At5g14540 (AT5G14540 protein), Arabidopsis thaliana [AT5G14540]

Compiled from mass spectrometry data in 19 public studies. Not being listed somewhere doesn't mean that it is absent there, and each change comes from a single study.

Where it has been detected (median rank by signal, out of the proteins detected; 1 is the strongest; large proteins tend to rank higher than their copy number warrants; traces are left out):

seedling | rank 1800 of 5800 (7 studies, 840 to 2600)
mature pollen | rank 1600 of 3700 (1 study)
whole plant | rank 2300 of 7700 (2 studies, 1500 to 3100)
root | rank 4100 of 7800 (2 studies, 3400 to 4800)

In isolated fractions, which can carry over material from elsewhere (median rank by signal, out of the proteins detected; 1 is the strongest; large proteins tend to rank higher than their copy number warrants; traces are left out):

seed, polysomes | rank 1400 of 5300 (1 study)
seed, monosomes | rank 1500 of 5900 (1 study)
root, plasma membrane | rank 1400 of 4800 (1 study)

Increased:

Arabidopsis thaliana plants | nitrogen starvation vs control with nitrogen, in atg7 knockout | 1.6× (n=4)

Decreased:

Arabidopsis thaliana Col-0 plants | carbon starvation vs control with carbon | 2.1× (n=4)

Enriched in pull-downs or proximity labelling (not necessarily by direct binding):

pull-downs from leaves of four-week-old Arabidopsis thaliana plants 24 h after inoculation with Pseudomonas syringae pv. maculicola ES4326 | K48-linked tetraubiquitin pull-down vs monoubiquitin | quantified only in K48 chains (n=3)
pull-downs from leaves of four-week-old Arabidopsis thaliana plants 24 h after inoculation with Pseudomonas syringae pv. maculicola ES4326 | M1-linked tetraubiquitin pull-down vs monoubiquitin | quantified only in M1 chains (n=3)
streptavidin pull-downs from roots of Arabidopsis thaliana seedlings fed biotin | CASP1-TurboID vs plasma membrane TurboID (SYP122) | 29× (n=3)
transgenic Arabidopsis thaliana seedlings expressing TurboID fusions, grown 16 days on 14N or 15N medium | BIN2-YFP-TurboID vs YFP-YFP-TurboID proximity labeling | 9.5× (n=2)

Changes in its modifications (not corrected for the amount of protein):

K46 ubiquitination (K-ε-GG) (AT5G14540): 10-day-old Arabidopsis thaliana seedlings | dexamethasone (10 µM, 6 h, VND7 induction) vs mock, in VND7-VP16-GR line | 1.7× higher (n=4)
S461 phosphorylation (AT5G14540): Arabidopsis thaliana suspension cell cultures | phosphite vs phosphate-starved | 2.5× lower (n=3)